2-Aminoadipic acid (entries 1 to 157 of 315)

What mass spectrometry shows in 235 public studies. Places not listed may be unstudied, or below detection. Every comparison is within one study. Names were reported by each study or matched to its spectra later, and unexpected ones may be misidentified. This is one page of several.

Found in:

- blood plasma (Homo sapiens); 27 studies
- blood serum (Mus musculus); 22 studies
- liver (Mus musculus); 22 studies
- blood plasma (Mus musculus); 15 studies
- blood serum (Homo sapiens); 10 studies
- heart (Mus musculus); 8 studies
- urine (Homo sapiens); 7 studies
- kidney (Mus musculus); 7 studies
- K562 cells (Homo sapiens); 6 studies
- feces (Homo sapiens); 5 studies
- gastrocnemius muscle (Mus musculus); 5 studies
- liver (Rattus norvegicus); 5 studies
- brain (Mus musculus); 4 studies
- lung (Mus musculus); 4 studies
- hippocampus (Rattus norvegicus); 4 studies
- heart (Rattus norvegicus); 4 studies
- feces (microbial community with Homo sapiens); 4 studies
- liver (Homo sapiens); 3 studies
- left ventricle (Homo sapiens); 3 studies
- skeletal muscle (Mus musculus); 3 studies
- feces (Mus musculus); 3 studies
- cecal contents (Mus musculus); 3 studies
- cerebrospinal fluid (Mus musculus); 3 studies
- blood serum (Rattus norvegicus); 3 studies
- skeletal muscle (Bos taurus); 2 studies
- liver (Danio rerio); 2 studies
- prostate cancer cell lines (Homo sapiens); 2 studies
- stomach cancer cell lines (Homo sapiens); 2 studies
- thyroid cancer cells (Homo sapiens); 2 studies
- urinary tract cancer cells (Homo sapiens); 2 studies
- HEK293 cells (Homo sapiens); 2 studies
- cecal contents (Mus musculus with Clostridium sporogenes); 2 studies
- feces (Mus musculus with Clostridium sporogenes); 2 studies
- cecum (Mus musculus); 2 studies
- quadriceps muscle (Mus musculus); 2 studies
- spleen (Mus musculus); 2 studies
- urine (Rattus norvegicus); 2 studies
- right ventricle (Rattus norvegicus); 2 studies
- blood plasma (Rattus norvegicus); 2 studies
- edible part (Allium cepa); 1 study
- seedling (Arabidopsis thaliana); 1 study
- inflorescence (Arabidopsis thaliana); 1 study
- leaf (Arabidopsis thaliana); 1 study
- root (Arabidopsis thaliana); 1 study
- cultured cells (Auxenochlorella protothecoides); 1 study
- edible part (Beta vulgaris); 1 study
- blood serum (Bos indicus); 1 study
- blood serum (Bos taurus); 1 study
- blood plasma (Bos taurus); 1 study
- uterine fluid (Bos taurus); 1 study
- root (Brassica napus with Plasmodiophora brassicae); 1 study
- L1 larva (Caenorhabditis elegans); 1 study
- cultured cells (Candida albicans); 1 study
- biceps femoris muscle (Canis lupus familiaris); 1 study
- long digital extensor muscle (Canis lupus familiaris); 1 study
- MDCK cells (Canis lupus familiaris); 1 study
- edible part (Capsicum annuum); 1 study
- edible part (Cicer arietinum); 1 study
- mother bulb (Corydalis yanhusuo); 1 study
- son bulb (Corydalis yanhusuo); 1 study
- brain (Danio rerio); 1 study
- eye (Danio rerio); 1 study
- fin (Danio rerio); 1 study
- heart (Danio rerio); 1 study
- intestine (Danio rerio); 1 study
- muscle (Danio rerio); 1 study
- blood serum (Danio rerio); 1 study
- fruit (Eriobotrya japonica); 1 study
- cultured cells (Escherichia coli); 1 study
- fruit (Fragaria x ananassa); 1 study
- edible part (Glycine max); 1 study
- autonomic ganglia cancer cell lines (Homo sapiens); 1 study
- biliary tract cancer cell lines (Homo sapiens); 1 study
- bone cancer cell lines (Homo sapiens); 1 study
- breast cancer cell lines (Homo sapiens); 1 study
- central nervous system cancer cell lines (Homo sapiens); 1 study
- endometrium cancer cell lines (Homo sapiens); 1 study
- haematopoietic and lymphoid cancer cell lines (Homo sapiens); 1 study
- kidney cancer cell lines (Homo sapiens); 1 study
- large intestine cancer cell lines (Homo sapiens); 1 study
- liver cancer cell lines (Homo sapiens); 1 study
- lung cancer cell lines (Homo sapiens); 1 study
- esophagus cancer cell lines (Homo sapiens); 1 study
- ovary cancer cell lines (Homo sapiens); 1 study
- pancreas cancer cell lines (Homo sapiens); 1 study
- pleura cancer cell lines (Homo sapiens); 1 study
- salivary gland cancer cell lines (Homo sapiens); 1 study
- skin cancer cell lines (Homo sapiens); 1 study
- soft tissue cancer cell lines (Homo sapiens); 1 study
- upper aerodigestive tract cancer cell lines (Homo sapiens); 1 study
- MDA-MB-468 cells (Homo sapiens); 1 study
- scalp (Homo sapiens); 1 study
- glioblastoma stem cells (Homo sapiens); 1 study
- bone marrow plasma (Homo sapiens); 1 study
- skeletal muscle (Homo sapiens); 1 study
- PC-3 cells (Homo sapiens); 1 study
- neuroblastoma cell lines (Homo sapiens); 1 study
- osteosarcoma cell lines (Homo sapiens); 1 study
- ovarian cancer cell lines (Homo sapiens); 1 study
- pancreatic cancer cell lines (Homo sapiens); 1 study
- soft tissue sarcoma cells (Homo sapiens); 1 study
- upper aerodigestive cancer cells (Homo sapiens); 1 study
- skin fibroblasts (Homo sapiens); 1 study
- blood serum (Homo sapiens with Plasmodium falciparum); 1 study
- fibroblasts (Homo sapiens); 1 study
- melanoma xenograft tumor (Homo sapiens with Mus musculus); 1 study
- saliva (Homo sapiens); 1 study
- pluripotent stem cells (Homo sapiens); 1 study
- thyroid (Homo sapiens); 1 study
- fallopian tube epithelial cells (Homo sapiens); 1 study
- ovarian cancer cells (Homo sapiens); 1 study
- cerebellum (Homo sapiens); 1 study
- inferior temporal gyrus (Homo sapiens); 1 study
- esophagus (Homo sapiens); 1 study
- JHOC-5 cells (Homo sapiens); 1 study
- skin-derived cells (Homo sapiens); 1 study
- lymphoblastoid cells (Homo sapiens); 1 study
- MDA-MB-231 cells (Homo sapiens); 1 study
- HEK293T cells (Homo sapiens); 1 study
- SEM cells (Homo sapiens); 1 study
- cerebrospinal fluid (Homo sapiens); 1 study
- red blood cells (Homo sapiens); 1 study
- red blood cells (Homo sapiens with Babesia divergens); 1 study
- IMR-90 cells (Homo sapiens); 1 study
- right atrium (Homo sapiens); 1 study
- right ventricle (Homo sapiens); 1 study
- lymphoblastoid cell lines (Homo sapiens); 1 study
- neural progenitor cells (Homo sapiens); 1 study
- iPSC-derived neural progenitor cells (Homo sapiens); 1 study
- iPSC-derived forebrain neurons (Homo sapiens); 1 study
- iPSC-derived forebrain excitatory neurons (Homo sapiens); 1 study
- SEM cells from CNS (Homo sapiens); 1 study
- edible part (Lactuca sativa); 1 study
- leaf (Lactuca sativa); 1 study
- liver (Macaca fascicularis); 1 study
- hepatic portal vein serum (Macaca fascicularis); 1 study
- blood plasma (Macaca mulatta); 1 study
- cecal contents (Mesocricetus auratus); 1 study
- juvenile (Metacarcinus magister); 1 study
- blood plasma (Mirounga angustirostris); 1 study
- cultured cells (Mortierella alpina); 1 study
- bone marrow (Mus musculus); 1 study
- hindbrain (Mus musculus); 1 study
- feces (Mus musculus with Bacteroides acidifaciens); 1 study
- feces (Mus musculus with Clostridia); 1 study
- feces (Mus musculus with Escherichia coli); 1 study
- heart left ventricle (Mus musculus); 1 study
- cecal contents (Mus musculus with Clostridioides difficile); 1 study
- blood serum (Mus musculus with Pseudomonas aeruginosa); 1 study
- blood (Mus musculus); 1 study
- kidney cortex (Mus musculus); 1 study
- bone marrow-derived macrophages (Mus musculus); 1 study
- urine (Mus musculus); 1 study
- cecal contents (Mus musculus with Bacteroides thetaiotaomicron with Clostridium sporogenes with Escherichia coli); 1 study
- cecal contents (Mus musculus with Bacteroides thetaiotaomicron with Clostridium sporogenes with Escherichia coli with Clostridioides difficile); 1 study
- cecal contents (Mus musculus with Bacteroides thetaiotaomicron with Collinsella aerofaciens with Eubacterium rectale with Parabacteroides distasonis with Edwardsiella tarda with Clostridium sporogenes); 1 study
- cecal contents (Mus musculus with Bacteroides thetaiotaomicron); 1 study